**Homo sapiens LPXN, Leupaxin (entries 1 to 181 of 362)**

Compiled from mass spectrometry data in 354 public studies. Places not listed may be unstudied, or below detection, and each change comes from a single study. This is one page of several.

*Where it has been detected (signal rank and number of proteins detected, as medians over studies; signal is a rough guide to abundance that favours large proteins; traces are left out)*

  circulating osteoprogenitor cells [#260 of 2900 (1 study)]
  CD8+ T cell clones [#260 of 2800 (1 study)]
  mature monocyte-derived dendritic cells (Homo sapiens with human herpesvirus 2) [#310 of 3800 (1 study)]
  JJN-3 cells [#460 of 8400 (1 study)]
  thymus [#280 of 3100 (1 study)]
  LP-1 cells [#560 of 8100 (1 study)]
  monocyte-derived mature dendritic cells (Homo sapiens with Human alphaherpesvirus 2) [#390 of 3900 (1 study)]
  monocyte-derived mature dendritic cells [#460 of 3900 (1 study)]
  MM6 cells [#590 of 5900 (1 study)]
  lymphoma cell lines [#750 of 9100 (1 study)]
  mature monocyte-derived dendritic cells (Homo sapiens with human herpesvirus 1) [#490 of 3800 (1 study)]
  monocyte-derived mature dendritic cells (Homo sapiens with Human alphaherpesvirus 1) [#510 of 3900 (1 study)]
  MM.1S cells [#630 of 5600 (8 studies, middle half 430 to 950)]
  naive T cells [#620 of 5400 (1 study)]
  memory T cells [#630 of 5500 (1 study)]
  mature monocyte-derived dendritic cells [#520 of 3800 (1 study)]
  umbilical cord blood [#420 of 2200 (1 study)]
  Mono-Mac-6 cells [#700 of 6000 (1 study)]
  iPSC-derived microglia [#860 of 6500 (3 studies, 650 to 1200)]
  monocyte-derived macrophages [#720 of 4300 (9 studies, middle half 680 to 1000)]
  induced regulatory T cells [#650 of 3500 (1 study)]
  CD4+ T cells [#970 of 7700 (3 studies, 820 to 5300)]
  CD4+CCR6+ T cells [#820 of 5000 (1 study)]
  KG-1a cells [#970 of 6000 (1 study)]
  HCA2 fibroblasts [#580 of 2000 (1 study)]
  epidermal keratinocytes [#470 of 1300 (1 study)]
  conventional CD4+ T cells [#710 of 3000 (1 study)]
  monocyte-derived dendritic cells [#610 of 2100 (1 study)]
  CD3+ T cells [#740 of 3100 (1 study)]
  Tig120 fibroblasts [#810 of 3500 (1 study)]
  naive B cells [#810 of 3300 (2 studies, 610 to 1000)]
  KG-1 cells [#1100 of 6000 (1 study)]
  macrophages [#860 of 3600 (2 studies, 810 to 900)]
  JeKo-1 cells [#1100 of 5500 (1 study)]
  regulatory T cells [#800 of 3100 (1 study)]
  B cells [#960 of 4400 (2 studies, 900 to 1000)]
  vertebra [#1100 of 5700 (1 study)]
  BT40 cells [#1000 of 4600 (1 study)]
  activated CD4+ T cells [#890 of 3400 (1 study)]
  SK-MEL-28 cells [#1300 of 7000 (2 studies, 920 to 1600)]
  RPMI-8226 cells [#1100 of 4900 (3 studies, 900 to 1900)]
  Ramos cells [#1000 of 4500 (5 studies, 670 to 2100)]
  SD-1 cells [#1200 of 5700 (1 study)]
  U1 cells (Homo sapiens with Human immunodeficiency virus 1) [#1300 of 6400 (1 study)]
  dermal fibroblasts [#1200 of 5700 (9 studies, middle half 820 to 1600)]
  EOL-1 cells [#1300 of 5900 (1 study)]
  tonsil [#1200 of 5000 (1 study)]
  skin fibroblasts [#1100 of 4100 (7 studies, 580 to 5500)]
  BJ-5ta cells [#1400 of 6400 (1 study)]
  AMO-1 cells [#1200 of 5300 (1 study)]
  chronic lymphocytic leukemia cells [#1100 of 3800 (3 studies, 900 to 1500)]
  microglia [#1500 of 7200 (1 study)]
  HSB-2 cells [#1000 of 3300 (1 study)]
  skin-derived mast cells [#1100 of 4100 (1 study)]
  OCI-AML2 cells [#1300 of 5200 (2 studies, 1200 to 1400)]
  pleura [#1300 of 5500 (1 study)]
  CD8+ T cells [#880 of 2400 (4 studies, 610 to 1100)]
  PEER cells [#1100 of 3400 (1 study)]
  renal proximal tubular epithelial cells (Homo sapiens with BK polyomavirus) [#1700 of 7500 (1 study)]
  tumor-associated macrophages [#1300 of 4700 (2 studies, 570 to 2100)]
  pelvis [#1400 of 5400 (1 study)]
  T cells [#1200 of 3700 (5 studies, 530 to 1900)]
  MOLT-16 cells [#1100 of 3400 (1 study)]
  hTERT-BJ-5ta fibroblasts [#940 of 2300 (1 study)]
  SUM159PT cells [#1400 of 5300 (3 studies, 950 to 4000)]
  lymphoblastoid cells [#1200 of 3600 (2 studies, 900 to 1500)]
  1BR3-hTERT cells [#1700 of 7400 (1 study)]
  bronchial epithelial cells [#1500 of 5500 (1 study)]
  OCI-AML3 cells [#1300 of 4300 (3 studies, 1300 to 1600)]
  DKFZ-BT40 cells [#1500 of 5600 (1 study)]
  U937 cells [#1500 of 5400 (6 studies, 690 to 2900)]
  CD8+ CAR-T cells [#1700 of 6400 (1 study)]
  pelvis bone marrow [#1600 of 5500 (1 study)]
  bone marrow mesenchymal stem cells [#880 of 1700 (1 study)]
  renal proximal tubular epithelial cells [#1900 of 7500 (1 study)]
  gingival fibroblasts (Homo sapiens with Human alphaherpesvirus 1) [#1600 of 5200 (1 study)]
  THP-1 macrophages (Homo sapiens with Vaccinia virus) [#1900 of 7200 (1 study)]
  mesenchymal stem cells [#1700 of 6300 (3 studies, 1300 to 2600)]
  HPB-ALL cells [#1200 of 3200 (1 study)]
  leukemic stem/progenitor cells [#2000 of 7800 (1 study)]
  451Lu cells [#1400 of 4000 (1 study)]
  OPM-2 cells [#2000 of 8100 (1 study)]
  Jurkat cells [#1700 of 5900 (18 studies, middle half 1100 to 1900)]
  PL-21 cells [#1700 of 5700 (1 study)]
  monocytes [#1200 of 2900 (4 studies, 1000 to 1400)]
  bronchial epithelial cells (Homo sapiens with Severe acute respiratory syndrome-related coronavirus) [#1700 of 5400 (1 study)]
  T2 cells [#1600 of 4700 (1 study)]
  PLB-985 cells [#1800 of 5900 (1 study)]
  THP-1 macrophages [#1600 of 4800 (9 studies, middle half 1400 to 1800)]
  MOLM-13 cells [#1600 of 4800 (4 studies, 440 to 5700)]
  iPSC-derived macrophages [#1700 of 5300 (3 studies, 740 to 2900)]
  NB4 cells [#1600 of 4900 (2 studies, 1100 to 2200)]
  SeAx cells [#1400 of 3500 (1 study)]
  U-87 MG cells [#2100 of 7900 (2 studies, 1900 to 2300)]
  bronchoalveolar lavage fluid [#1600 of 4600 (1 study)]
  pancreatic ductal adenocarcinoma cells [#900 of 1400 (1 study)]
  MV4-11 cells [#1900 of 6300 (6 studies, 740 to 4100)]
  bronchial epithelial cells (Homo sapiens with Severe acute respiratory syndrome coronavirus 2) [#1800 of 5400 (1 study)]
  NCH82 cells [#1200 of 2600 (1 study)]
  fibroblasts [#1900 of 5700 (4 studies, 870 to 2700)]
  ALL-SIL cells [#1400 of 3300 (1 study)]
  monocytes (Homo sapiens with Zika virus) [#1300 of 2800 (1 study)]
  CCRF-CEM cells [#1500 of 3600 (1 study)]
  urothelial cells (Homo sapiens with BK polyomavirus) [#2200 of 7500 (1 study)]
  SK-MEL-2 cells [#2000 of 6600 (1 study)]
  CD4+ CAR-T cells [#1800 of 5100 (1 study)]
  WM239A cells [#2200 of 7200 (1 study)]
  THP-1 cells [#1700 of 3900 (5 studies, 560 to 3900)]
  ML-2 cells [#2000 of 5800 (1 study)]
  ileum [#1600 of 3500 (1 study)]
  lung tumor [#2200 of 6600 (3 studies, 2100 to 3300)]
  RS4;11 cells [#2100 of 5800 (1 study)]
  peripheral blood leukocytes [#1700 of 4100 (1 study)]
  bone marrow leukemic blasts [#1300 of 2200 (1 study)]
  H1792 cells [#1500 of 2900 (1 study)]
  LOUCY cells [#1700 of 3600 (1 study)]
  EBC-1 cells [#2000 of 5000 (2 studies)]
  SupT1 cells [#1300 of 2300 (1 study)]
  MDA-MB-231 cells [#2000 of 4900 (15 studies, middle half 1600 to 2700)]
  Hs 578T cells [#2100 of 5800 (1 study)]
  BxPC-3 cells [#1600 of 3400 (2 studies)]
  MFM223 and MDA-MB-231 cells [#2400 of 6900 (1 study)]
  urothelial cells [#2500 of 7500 (1 study)]
  P12-ICHIKAWA cells [#1600 of 3300 (1 study)]
  HMy2.C1R cells [#2500 of 7700 (1 study)]
  TEX cells [#2300 of 6800 (1 study)]
  OCI cells [#1500 of 2600 (1 study)]
  HSMM-C3 cells [#1900 of 4100 (1 study)]
  ES-2 cells [#2000 of 4800 (1 study)]
  HFF-1 cells [#1800 of 4000 (3 studies, 1600 to 2400)]
  lung endothelial cells [#2700 of 8500 (1 study)]
  peripheral blood mononuclear cells [#2300 of 5900 (5 studies, 1000 to 4000)]
  kidney [#1600 of 2900 (1 study)]
  MelJuSo cells [#2100 of 5000 (2 studies, 2000 to 2300)]
  Burkitt lymphoma tumor [#2100 of 4900 (1 study)]
  HBEC3-KT cells [#2100 of 4600 (1 study)]
  meibomian gland carcinoma cells [#1900 of 3800 (1 study)]
  HFF-1 cells (Homo sapiens with Monkeypox virus) [#1700 of 3000 (1 study)]
  OKF6/TERT1 cells [#2000 of 4100 (1 study)]
  MUTZ-3 cells [#2000 of 4200 (1 study)]
  spleen [#1800 of 3200 (1 study)]
  SNU-423 cells [#2600 of 6600 (1 study)]
  SU.86.86 cells [#2900 of 7900 (1 study)]
  DKFZ-BT66 cells [#2500 of 5700 (1 study)]
  ECRF24 cells [#1900 of 3300 (1 study)]
  AML blasts [#2500 of 5800 (2 studies, 2000 to 3100)]
  adipose-derived stem cells [#1800 of 3100 (1 study)]
  HL-60 cells [#2400 of 5400 (5 studies, 510 to 3100)]
  glioblastoma cells [#1900 of 3200 (1 study)]
  coronary artery smooth muscle cells [#2100 of 3800 (1 study)]
  OCI-AML5 cells [#2600 of 5900 (1 study)]
  BJ fibroblasts [#1700 of 2500 (1 study)]
  SIG-M5 cells [#2600 of 5800 (1 study)]
  A-498 cells [#2500 of 5300 (2 studies, 1900 to 3200)]
  foreskin fibroblasts [#2500 of 5100 (2 studies, 1600 to 3300)]
  LS1034 cells [#3100 of 7900 (1 study)]
  brain endothelial cells [#3200 of 8500 (1 study)]
  ACHN cells [#2100 of 3400 (1 study)]
  mobilized peripheral blood CD34+ cells [#3200 of 8300 (1 study)]
  THP-1 cells (Homo sapiens with Mycobacterium marinum) [#2000 of 3100 (1 study)]
  SKM-1 cells [#2700 of 6000 (1 study)]
  PC-3 cells [#2800 of 6400 (7 studies, 2000 to 3700)]
  A375 cells [#2800 of 6200 (9 studies, middle half 2100 to 3200)]
  MOLT-4 cells [#2700 of 5600 (2 studies, 2300 to 3200)]
  peripheral blood leukemia cells [#2700 of 5600 (3 studies, 2000 to 2700)]
  kidney endothelial cells [#3400 of 8500 (1 study)]
  HUVEC [#3000 of 6500 (3 studies, 2800 to 5000)]
  hTERT RPE-1 cells [#3100 of 7100 (1 study)]
  KARPAS-45 cells [#2100 of 3400 (1 study)]
  organotypic epidermis [#3000 of 6700 (1 study)]
  pancreatic tumor [#3400 of 8200 (2 studies, 3300 to 3400)]
  melanoma [#3200 of 7400 (2 studies, 1900 to 4600)]
  mammary epithelial and breast cancer cell lines [#2500 of 4300 (1 study)]
  urinary bladder [#2600 of 4600 (1 study)]
  ME-1 cells [#2900 of 5800 (1 study)]
  OCI-Ly1 cells [#3400 of 7900 (1 study)]
  CD34+ hematopoietic stem/progenitor cells [#3200 of 7000 (1 study)]
  colon [#3000 of 5800 (2 studies, 1800 to 4100)]
  liver metastasis [#3300 of 7000 (1 study)]
  peripheral blood AML blasts [#3000 of 5500 (1 study)]
  RC-K8 cells [#3600 of 7800 (1 study)]